== Optineurin (optn), Danio rerio ==

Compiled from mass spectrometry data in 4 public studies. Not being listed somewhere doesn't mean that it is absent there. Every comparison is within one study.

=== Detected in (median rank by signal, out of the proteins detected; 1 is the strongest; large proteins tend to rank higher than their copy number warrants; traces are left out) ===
- liver; #2500 of 5200 (1 study)
- atrium; #2900 of 5300 (1 study)
- larval trunk; #3000 of 5700 (1 study)
- ventricle; #3100 of 5000 (1 study)
- larva; #3700 of 6000 (1 study)